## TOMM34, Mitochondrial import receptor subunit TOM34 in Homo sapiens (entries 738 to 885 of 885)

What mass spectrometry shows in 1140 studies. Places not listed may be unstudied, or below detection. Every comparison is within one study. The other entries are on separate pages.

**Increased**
Barrett's esophagus vs normal esophagus — esophageal biopsies from humans — 3.3-fold (n=5)
neoplastic parenchyma vs histologically healthy acinar parenchyma — microdissected parenchymal regions of pancreas from pancreatic ductal adenocarcinoma patients — 2.3-fold (n=9)
HNF4A DNA-binding domain deletion vs wild type, at day 9 — hepatic progenitor cells (day 9 of differentiation) derived from human embryonic stem cells — 2-fold (n=4)
iPSC 201B7 vs parental dermal fibroblasts — human induced pluripotent stem cells 201B7 vs human dermal fibroblasts HDF1388 in culture — 1.6-fold (n=3)
chronic BRAF-inhibitor resistant vs parental, both DMSO-treated — human K029A melanoma cells — 1.5-fold (n=3)
ATP6V1E1 knockdown vs non-targeting control — lysosomes isolated by Lyso-IP from human K562 CRISPRi cells (total lysosomal extract) — 1.4-fold (n=3)
hepatocellular carcinoma tumor vs adjacent non-tumor tissue — liver tissue from patients with hepatocellular carcinoma — 3.9-fold (n=124)
liver metastasis vs normal adjacent colon mucosa — liver tissue of patients with metastatic colorectal cancer vs colon tissue of patients with metastatic colorectal cancer — 3.4-fold (n=4)
lymphocyte-rich hepatocellular carcinoma vs adjacent normal tissue — formalin-fixed paraffin-embedded liver tissue from patients with hepatocellular carcinoma — 1.9-fold (n=13)
FGF2 (24 h) vs control — human MCF-7 breast cancer cells — 1.8-fold (n=3)
FGF4 (24 h) vs control — human MCF-7 breast cancer cells — 1.6-fold (n=3)
STARD7 shRNA knockdown vs control shRNA — human MCF7 breast cancer cells — 1.5-fold (n=3)
MDA-MB-231 triple-negative breast cancer cells vs non-tumorigenic MCF-10A cells — human MDA-MB-231 breast cancer cells vs human MCF-10A breast epithelial cells — 3.1-fold (n=9)
miR-143 mimic vs scrambled control miRNA — primary human retinal endothelial cells — 1.6-fold (n=4)
48 h after enzymatic dissociation vs undissociated monolayer — human induced pluripotent stem cell-derived retinal pigment epithelium monolayers — 1.6-fold (n=3)
palbociclib alone (enlarged) vs palbociclib plus Torin1 for 6 days — human RPE1 cells arrested in G1 with palbociclib — 1.5-fold (n=3)
enlarged cells vs contact-inhibited cells, both in palbociclib for 6 days — human RPE1 cells arrested in G1 with palbociclib — 2.3-fold (n=3)
rosiglitazone vs DMSO (8 days) — in vitro differentiated human SGBS adipocytes — 1.5-fold (n=3)
10 µM TBBPS vs DMSO (8 days) — in vitro differentiated human SGBS adipocytes — 1.5-fold (n=4)
chronic vs acute stimulation at day 8 — in vitro stimulated primary human T cells — 2-fold (n=3)
early-onset Alzheimer's disease vs age-matched cognitively unimpaired younger controls — post-mortem middle temporal lobe grey matter from human donors — 1.6-fold (n=11)

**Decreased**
22Rv1 prostate cancer cells vs benign RWPE-1 cells, both in MEM — human 22Rv1 prostate cancer cells vs human RWPE-1 benign prostate epithelial cells — 1.8-fold (n=3)
osteogenic induction for 14 days vs growth medium (day 0), mock control cells — human ASC/TERT1 adipose-derived mesenchymal stem cells carrying an empty vector — 2.6-fold (n=3)
osteogenic induction for 14 days vs growth medium (day 0), control shRNA cells — human ASC/TERT1 adipose-derived mesenchymal stem cells carrying a control shRNA vector — 2.2-fold (n=3)
hESC-macrophage engraftment vs no macrophages, day 14 — engineered cardiac microtissues from human embryonic stem cell-derived cardiomyocytes and fibroblasts — 1.8-fold (n=9)
day 25 vs day 0 of differentiation — human cerebral organoids derived from stem cells — 1.3-fold (n=4)
day 43 vs day 0 of differentiation — human cerebral organoids derived from stem cells — 1.6-fold (n=4)
day 70 vs day 0 of differentiation — human cerebral organoids derived from stem cells — 1.8-fold (n=4)
day 120 vs day 0 of differentiation — human cerebral organoids derived from stem cells — 1.7-fold (n=4)
differentiated cells vs stem cells — differentiated epithelial cells of human colon organoids grown in vitro vs stem cells of human colon organoids grown in vitro — 1.6-fold (n=3)
cortical organoids (IDMA medium) vs undifferentiated iPSCs — 10-week cortical organoids differentiated from human induced pluripotent stem cells vs human induced pluripotent stem cells (UCLiOO017-A-1 line) — 5.5-fold (n=3)
cortical organoids (BrainPhys medium) vs undifferentiated iPSCs — 10-week cortical organoids differentiated from human induced pluripotent stem cells vs human induced pluripotent stem cells (UCLiOO017-A-1 line) — 9.6-fold (n=3)
p53 and p62 double knockdown vs control shRNA — cultured human cancer cells carrying mutant p53 R273H — 1.5-fold (n=2)
STM METTL3 inhibitor vs DMSO — cultured human cells — 1.4-fold (n=4)
14 days of differentiation (PBS) vs undifferentiated — human neural stem cells differentiated in culture for 14 days vs human neural stem cells in culture — 1.8-fold (n=3)
YRDC knockdown vs control knockdown, both in high threonine medium — human GSC456 glioblastoma stem cells — 1.6-fold (n=4)
gefitinib-resistant HCC827/GR vs parental HCC827 — human HCC827 lung adenocarcinoma cells — 1.7-fold (n=3)
MRPS31 knockout vs wild type — human HEK293 cells — 1.9-fold (n=4)
day 12 of HC3X differentiation vs day 0 undifferentiated — human induced pluripotent stem cells undergoing hepatogenic differentiation — 2.2-fold (n=4)
day 20 of HC3X differentiation vs day 0 undifferentiated — human induced pluripotent stem cells undergoing hepatogenic differentiation — 1.7-fold (n=4)
sodium butyrate (0.5 mM, 5 days) vs undifferentiated — human HL-60 clone 15 cells — 1.8-fold (n=4)
sodium butyrate plus IL-5 (5 days) vs undifferentiated — human HL-60 clone 15 cells — 1.5-fold (n=4)
miR-940 overexpression vs control pre-miR transfection — human HT-1080 fibrosarcoma cells — 2.7-fold (n=4)
day 7 vs day 0 of differentiation — human imBMEP-A immortalized bone marrow erythroid progenitor cells — 7-fold (n=8)
serum starvation (0.01% FBS, 1 day) vs complete medium — proliferative early-passage human IMR90 lung fibroblasts — 1.9-fold (n=3)
Ngn2-induced neurons (18 days) vs hiPSCs — human hiPSC-derived Ngn2-induced neurons vs human hiPSCs — 5.8-fold (n=2)
day 2 vs day 0 of neuronal differentiation — H9 human embryonic stem cells differentiating into induced neurons by NGN2 induction — 1.3-fold (n=2)
day 4 vs day 0 of neuronal differentiation — H9 human embryonic stem cells differentiating into induced neurons by NGN2 induction — 1.3-fold (n=2)
day 6 vs day 0 of neuronal differentiation — H9 human embryonic stem cells differentiating into induced neurons by NGN2 induction — 1.7-fold (n=2)
day 8 vs day 0 of neuronal differentiation — H9 human embryonic stem cells differentiating into induced neurons by NGN2 induction — 1.9-fold (n=2); this study has 2 more such comparisons
9 days of differentiation vs undifferentiated iPSCs — human iPSC-derived NGN2-induced glial-free excitatory neurons (igNeurons) differentiated from iPSCs — 3.8-fold (n=3)
day 40 neurons vs undifferentiated iPSCs — human iPSC-derived NGN2-induced glial-free excitatory neurons (igNeurons) differentiated from iPSCs — 6.1-fold (n=3)
day 7 of neuronal induction vs undifferentiated iPSCs — human iPSC-derived cells carrying doxycycline-inducible NGN2, cultured feeder-free — 2.4-fold (n=3)
day 14 of neuronal induction vs undifferentiated iPSCs — human iPSC-derived cells carrying doxycycline-inducible NGN2, cultured feeder-free — 2.4-fold (n=3)
day 60 vs day 5 of maturation, wild type — human iPSC-derived cardiomyocytes — 3.4-fold (n=3)
day 60 vs day 5 of maturation, cTnC D65A mutant — human iPSC-derived cardiomyocytes — 14-fold (n=3)
passage 0 vs day 17 of differentiation — human induced pluripotent stem cells differentiated into keratinocytes in culture — 1.8-fold (n=5)
day 7 of neuronal differentiation vs undifferentiated iPSCs — human KOLF2.1J iPSCs differentiated into neurons in culture — 4-fold (n=5)
day 10 of neuronal differentiation vs undifferentiated iPSCs — human KOLF2.1J iPSCs differentiated into neurons in culture — 4-fold (n=5)
day 14 of neuronal differentiation vs undifferentiated iPSCs — human KOLF2.1J iPSCs differentiated into neurons in culture — 4.6-fold (n=5)
day 21 of neuronal differentiation vs undifferentiated iPSCs — human KOLF2.1J iPSCs differentiated into neurons in culture — 4.4-fold (n=5)
day 28 of neuronal differentiation vs undifferentiated iPSCs — human KOLF2.1J iPSCs differentiated into neurons in culture — 4.4-fold (n=5)
day 5 vs day 0 of doxycycline-induced NGN3 differentiation — human NGN3-inducible iPSC-derived neurons (NGN3m line) differentiated in culture — 1.8-fold (n=3)
day 4 of differentiation vs day 0 iPSCs — human Ff-I01 iPSCs differentiated into hepatocyte-like cells in 2D culture — 2.1-fold (n=2)
day 7 of differentiation vs day 0 iPSCs — human Ff-I01 iPSCs differentiated into hepatocyte-like cells in 2D culture — 2.3-fold (n=3)
day 9 of differentiation vs day 0 iPSCs — human Ff-I01 iPSCs differentiated into hepatocyte-like cells in 2D culture — 2.2-fold (n=3)
day 11 of differentiation vs day 0 iPSCs — human Ff-I01 iPSCs differentiated into hepatocyte-like cells in 2D culture — 2-fold (n=3); this study has 3 more such comparisons
basal-out suspension culture vs Matrigel culture, both in differentiation medium for 6 days — human jejunal enteroids derived from adult stem cells — 2.5-fold (n=4)
apical-out suspension culture vs Matrigel culture, both in differentiation medium for 6 days — human jejunal enteroids derived from adult stem cells — 5.3-fold (n=4)
heat shock (0 h recovery) vs mock shock — NP-40-soluble proteins of human K562 cells — 1.3-fold (n=3)
differentiation day 4 (96 h) vs proliferating myoblasts (day -1) — immortalized human KM155C25 skeletal muscle satellite cells — 1.3-fold (n=3)
10 nM R1881 vs ethanol vehicle — human LNCaP cells grown in charcoal-stripped serum medium — 1.6-fold (n=3)
compound T (48 h) vs DMSO — human LNCaP cells — 1.5-fold (n=3)
day 15 of differentiation vs day 0, wild type — human LUHMES cells differentiated towards neurons in culture — 2.4-fold (n=3)
palbociclib (7 days) vs DMSO, in serum-containing medium — human MDA-MB-231 breast cancer cells — 1.4-fold (n=2)
CAF-induced MDSC vs immature dendritic cells — monocyte-derived myeloid cells from healthy human blood donors — 2.9-fold (n=3)
day 10 vs day 1 of differentiation, without IGF1 — primary human myotubes differentiated in culture from skeletal muscle myoblasts in serum-free medium — 1.9-fold (n=4)
day 10 vs day 1 of differentiation, with IGF1 — primary human myotubes differentiated in culture from skeletal muscle myoblasts in serum-free medium — 1.9-fold (n=4)
day 59 duct-like organoids vs day 13 pancreatic progenitors — pancreatic cells differentiated in vitro from human embryonic stem cell line HUES8 — 2-fold (n=3)
500 nM brequinar (7 days) vs DMSO — human PaTu-8902 pancreatic cancer cells — 1.3-fold (n=3)
long-term zinc treatment vs untreated — human PC-3 prostate cancer cells — 2-fold (n=3)
day 3 vs day 0 of neuronal induction, 2D culture — human ReNcell neural stem cells differentiated into neurons — 1.4-fold (n=2)
day 8 vs day 0 of neuronal induction, 2D culture — human ReNcell neural stem cells differentiated into neurons — 1.6-fold (n=2)
vemurafenib-resistant vs vemurafenib-sensitive parental cells — human RKO colon carcinoma cells — 1.5-fold (n=7)
ST8Sia2 siRNA silencing vs transfection reagent alone, both infected with T. cruzi — human SH-SY5Y neuroblastoma cells infected with Trypanosoma cruzi — quantified only in control (n=3)
differentiation for 10 days vs undifferentiated, wild type — human SH-SY5Y neuroblastoma cells — 2-fold (n=3)
FB23-2 (8 µM, 24 h) vs DMSO — patient-derived SU-DIPGXIII diffuse midline glioma cells — 3.5-fold (n=3)
day 60 vs day 40 — intact dorsal forebrain-enriched telencephalic organoids grown from human H9 embryonic stem cells — 1.4-fold (n=3)
Sertoli cell only syndrome vs obstructive azoospermia with normal spermatogenesis — formalin-fixed paraffin-embedded testis biopsies from men with azoospermia — 1.7-fold (n=9)
TNF plus cycloheximide (24 h) vs before treatment — culture supernatant of human THP-1 cells — 1.7-fold (n=4)
reconditioning with whole blood vs decellularized — tissue-engineered human veins — 1.6-fold (n=15)
TA shRNA knockdown vs no knockdown, both with doxycycline for 9 days — human WaGa Merkel cell carcinoma cells — 1.8-fold (n=3)
TA shRNA knockdown vs wild type (10 days) — human WaGa Merkel cell carcinoma cells — 1.6-fold (n=3)

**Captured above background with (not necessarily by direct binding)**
FLAG-AK2 pull-down vs empty vector pull-down, both SDA crosslinked in cells — anti-FLAG pull-downs from human 293 cells transfected with FLAG-AK2 vs anti-FLAG pull-downs from human 293 cells transfected with empty vector — 2.9-fold (n=3)
RNA1.2 sense probe vs antisense probe — lncRNA RAP-MS pull-downs from human foreskin fibroblasts lytically infected with HCMV Toledo — quantified only in RNA1.2 sense (n=2)
RNA4.9 sense probe vs antisense probe — lncRNA RAP-MS pull-downs from human foreskin fibroblasts lytically infected with HCMV Toledo — quantified only in RNA4.9 sense (n=2)
anti-TOMM20 antibody vs control IgG — antibody-guided proximity-labeling pull-downs from human HEK293T cells — 4.6-fold (n=3)
APEX2-HspB2 with equimolar HspB3 vs APEX2-NLS control — streptavidin pull-downs of biotinylated proteins from human HEK293T cells — 2.5-fold (n=2)
FLAG-USP19 pull-down vs FLAG-MXRA8 pull-down — anti-FLAG pull-downs from human HEK293T cells — 2.8-fold (n=4)
Flag-p62 pull-down vs empty vector pull-down — anti-Flag pull-downs from human HEK293T cells — 5.7-fold (n=3)
RPL28-9xFLAG pull-down vs parental HEK293T pull-down — anti-FLAG pull-downs from human HEK293T cells — quantified only in RPL28 bait (n=4)
HBc-HA pull-down vs empty vector control pull-down — anti-HA pull-downs from human HepG2-NTCP cells transfected with empty vector or HA-tagged hepatitis B virus core protein — quantified only in HBc-HA (n=3)
IRE1β-TurboID vs V5-TurboID control, both with DMSO — streptavidin pull-downs of biotinylated proteins from human HMC-1.2 mast cell leukemia cells expressing IRE1β-TurboID vs streptavidin pull-downs of biotinylated proteins from human HMC-1.2 mast cell leukemia cells expressing V5-TurboID — quantified only in IRE1b DMSO (n=3)
anti-TBX5 pull-down vs control — anti-TBX5 pull-downs from nuclear extracts of human iPSC-derived cardiac progenitors — quantified only in TBX5 (n=3)
ERα BAR vs no-primary-antibody control — BAR pull-downs from human MCF7 cells — 3.7-fold (n=3)

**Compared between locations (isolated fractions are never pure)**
cancer-associated fibroblasts vs cancer cell lines — Homo sapiens — 2-fold lower (n=3)
nucleus vs cytosol, resting cells — Homo sapiens CD4+ T cells — 2.9-fold lower (n=3)
membrane/organelle fraction vs cytosol, resting cells — Homo sapiens CD4+ T cells — 2.2-fold lower (n=3)
isolated cerebral vessels vs bulk cortical tissue — cortical brain tissue of healthy adult humans — 7-fold lower (n=4)
nucleus vs cytoplasm in mock-infected cells — Homo sapiens cultured cells — 4.9-fold lower (n=4)
FOXJ1-positive vs FOXJ1-negative epithelium — laser-microdissected epithelial cells from human fallopian tube lesions and high-grade serous carcinoma — 1.7-fold higher (n=25)
foreskin fibroblasts vs H9 embryonic stem cells — Homo sapiens — 1.4-fold higher (n=3)
foreskin fibroblasts vs HS980 embryonic stem cells — Homo sapiens — 1.5-fold higher (n=3)
nuclear fraction vs cytoplasmic fraction — Homo sapiens HEK293F cells — 4.9-fold lower (n=4)
HT-29 cells vs iPSCs — Homo sapiens — 2.3-fold higher (n=3)
KURAMOCHI vs NIHOVCAR3 cells — Homo sapiens — 2.4-fold higher (n=6)
KURAMOCHI vs CAOV3 cells — Homo sapiens — 1.7-fold higher (n=6)
MoVes vs small EVs — extracellular vesicles from human MDA-MB-231 breast cancer cells — 1.6-fold lower (n=3)
hSYN1::dTomato+ neurons vs SOX2::EGFP+ progenitors at day 40 — Homo sapiens — 1.8-fold lower (n=3)
islets vs exocrine tissue, non-pregnant — Homo sapiens — 2.4-fold higher (n=6)
PC3 vs 22RV1 cells, both vehicle controls in full medium — Homo sapiens — 3.2-fold higher (n=2)
RKO cells vs iPSCs — Homo sapiens — 3-fold higher (n=3)
SCC-25 cells vs HSC-6 cells — Homo sapiens — 4.5-fold lower (n=3)
small extracellular vesicles vs cell lysate — human SW480 colorectal cancer cells — 5.1-fold lower (n=3)
large extracellular vesicles vs cell lysate — human SW480 colorectal cancer cells — 7.4-fold lower (n=3)
large extracellular vesicles vs cell lysate — human SW620 colorectal cancer cells — 11-fold lower (n=3)
small membrane-bound remnants vs cell lysate — human SW620 colorectal cancer cells — 2.8-fold lower (n=3)
extracellular vesicles vs whole cell lysate — Homo sapiens trophectoderm stem cells — 1.7-fold lower (n=6)

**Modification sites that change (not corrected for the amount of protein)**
K143 acetylation (Q15785): HDAC3 knockout with catalytically inactive HDAC3 vs wild type — human HAP1 cells — 1.7-fold lower (n=3)
K205 acetylation (Q15785): HDAC3 knockout with catalytically inactive HDAC3 vs wild type — human HAP1 cells — 1.3-fold lower (n=3)
K272 acetylation (Q15785): HDAC3 knockout with catalytically inactive HDAC3 vs wild type — human HAP1 cells — 1.4-fold lower (n=3)
S153 phosphorylation (Q15785): 30 min anti-IgM stimulation vs unstimulated, both with DMSO solvent — human BL-2 Burkitt lymphoma cells — 1.6-fold lower (n=2)
S160 phosphorylation (Q15785): 30 min anti-IgM stimulation vs unstimulated, both with DMSO solvent — human BL-2 Burkitt lymphoma cells — 2.3-fold higher (n=2)
S186 phosphorylation (Q15785): SARS-CoV-2 infection (24 h) vs mock — human A549-ACE2 cells — 1.7-fold higher (n=3)
S186 phosphorylation (Q15785): MRTX1257 (24 h) vs DMSO — human NCI-H358 lung cancer cells — 1.5-fold lower (n=4)
S186 phosphorylation (Q15785): MRTX1257 (72 h) vs DMSO — human NCI-H358 lung cancer cells — 1.3-fold lower (n=4)
S186 phosphorylation (Q15785): monkeypox virus infection (24 h) vs mock — human foreskin fibroblast HFF-1 cells — 1.9-fold higher (n=5)
S186 phosphorylation (Q15785): long-term estrogen-deprived (LTED) vs parental, both serum-starved and unstimulated — human MCF7 breast cancer cells — 2.6-fold higher (n=3)
S186 phosphorylation (Q15785): 500 nM HSND80 (4 h) vs DMSO — human MDA-MB-231 breast cancer cells — 1.8-fold lower (n=4)
S186 phosphorylation (Q15785): LB-100 (4 µM, 12 h) vs untreated — human SW-480 colorectal adenocarcinoma cells — 2-fold higher (n=4)
S186 phosphorylation (Q15785): 10 µM L41 (72 h) vs untreated — human U251 glioblastoma cells — 1.7-fold lower (n=4)
S45 phosphorylation (Q15785): 10% serum (10 min) vs untreated — human BT-474 cells — 4-fold lower (n=4)
S45 phosphorylation (Q15785): USP7 inhibitor (4 h) vs untreated — human retinal pigment epithelial cells — 1.3-fold higher (n=2)
S8 phosphorylation (Q15785): USP7 inhibitor (4 h) vs untreated — human retinal pigment epithelial cells — 3.1-fold higher (n=2)
S8 phosphorylation (Q15785): okadaic acid vs untreated — human retinal pigment epithelial cells — 2.3-fold higher (n=3)
S93 phosphorylation (Q15785): USP7 inhibitor (2 h) vs untreated — human retinal pigment epithelial cells — 2.7-fold higher (n=3)
S93 phosphorylation (Q15785): USP7 inhibitor (4 h) vs untreated — human retinal pigment epithelial cells — 5.2-fold higher (n=2)
S93 phosphorylation (Q15785): okadaic acid vs untreated — human retinal pigment epithelial cells — 1.8-fold higher (n=3)